# Caenorhabditis elegans C50D2.9 [acyl-carrier-protein] S-malonyltransferase

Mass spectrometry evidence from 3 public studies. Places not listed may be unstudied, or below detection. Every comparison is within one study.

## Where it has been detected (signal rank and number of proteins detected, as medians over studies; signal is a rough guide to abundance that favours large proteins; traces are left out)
- young adult | rank 3000 of 5400 (1 study)
- whole animal | rank 4000 of 6000 (1 study)

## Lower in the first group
- added Sip1 vs no added chaperone — soluble fraction of lysate from non-synchronized hsp-17 deletion Caenorhabditis elegans heated at 37 °C — 2.2x (n=4)